Title: A0A0D3BYU9 Adenosylhomocysteinase in Brassica oleracea

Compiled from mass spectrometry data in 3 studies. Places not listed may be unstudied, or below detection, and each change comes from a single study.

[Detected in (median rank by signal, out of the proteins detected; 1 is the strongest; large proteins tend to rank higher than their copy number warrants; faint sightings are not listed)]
• seedling | no. 32 of 120 (1 study)
• leaf | no. 220 of 5200 (1 study)

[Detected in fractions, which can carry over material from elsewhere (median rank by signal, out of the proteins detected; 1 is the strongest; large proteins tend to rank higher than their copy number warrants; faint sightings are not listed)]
• apoplast, extracellular vesicles | no. 65 of 890 (1 study)